**Estrogen receptor alpha interactors in human HepG2 cells expressing wild-type ERα: RIME pull-down versus IgG control**

HepG2 human liver cancer cells were stably engineered to express wild-type estrogen receptor alpha (ERα), a hormone-activated transcription factor encoded by ESR1. After hormone starvation and 18 h of vehicle (DMSO) treatment, proteins bound to ERα were isolated by RIME, which crosslinks chromatin-associated complexes before immunoprecipitating the bait, and were compared with a non-specific IgG pull-down. The wider study examines how a clinical ERα mutation, Q375H, found in estrogen insensitivity syndrome alters the receptor's partners.

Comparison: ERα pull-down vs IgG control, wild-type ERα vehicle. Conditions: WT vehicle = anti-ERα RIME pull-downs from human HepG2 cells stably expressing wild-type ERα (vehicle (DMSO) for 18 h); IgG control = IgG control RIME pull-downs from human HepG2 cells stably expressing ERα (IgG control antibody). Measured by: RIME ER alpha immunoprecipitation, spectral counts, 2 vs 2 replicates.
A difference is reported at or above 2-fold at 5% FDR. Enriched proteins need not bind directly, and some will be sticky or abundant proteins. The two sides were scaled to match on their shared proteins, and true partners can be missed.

Of 1113 proteins compared, 21 were enriched.

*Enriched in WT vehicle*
UBR4 E3 ubiquitin-protein ligase UBR4 [Q5T4S7] [120x, 2/2 agree]

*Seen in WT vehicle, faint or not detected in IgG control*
ESR1 Estrogen receptor [P03372] [2/2 replicates]
GET3 ATPase GET3 [O43681] [2/2 replicates]
KCMF1 E3 ubiquitin-protein ligase KCMF1 [Q9P0J7] [2/2 replicates]
SAFB Scaffold attachment factor B1 [Q15424] [2/2 replicates]
ASS1 Argininosuccinate synthase [P00966] [2/2 replicates]
GTPBP2 GTP-binding protein 2 [Q9BX10] [2/2 replicates]
BAG6 Large proline-rich protein BAG6 [P46379] [2/2 replicates]
PARN Poly(A)-specific ribonuclease PARN [O95453] [2/2 replicates]
RAVER1 Ribonucleoprotein PTB-binding 1 [A0A087WZ13] [2/2 replicates]
GREB1 Protein GREB1 [Q4ZG55] [2/2 replicates]
NCOA5 Nuclear receptor coactivator 5 [Q9HCD5] [2/2 replicates]
FKBP5 Peptidyl-prolyl cis-trans isomerase FKBP5 [Q13451] [2/2 replicates]
HNRNPH2 Heterogeneous nuclear ribonucleoprotein H2 [P55795] [2/2 replicates]
SQSTM1 Sequestosome-1 [Q13501] [2/2 replicates]
STAM Signal transducing adapter molecule 1 [Q92783] [2/2 replicates]
ZNF638 Zinc finger protein 638 [Q14966] [2/2 replicates]
NUDT16L1 Tudor-interacting repair regulator protein [Q9BRJ7] [2/2 replicates]
STRN3 Striatin-3 [Q13033] [2/2 replicates]
SRSF9 Serine/arginine-rich splicing factor 9 [Q13242] [2/2 replicates]
MRPL37 Large ribosomal subunit protein mL37 [Q9BZE1] [2/2 replicates]

ERα itself was recovered only with the specific antibody, alongside GREB1 and the nuclear receptor coactivator NCOA5, both linked to estrogen receptor signalling, and FKBP5, a co-chaperone of steroid receptor complexes. UBR4 and KCMF1, which act together as a ubiquitin ligase pair, and BAG6 with GET3 from the tail-anchored protein pathway are also prominent. Spectral counts from pull-downs are low and semi-quantitative, so proteins seen only with the specific antibody may still be present at low levels in the control.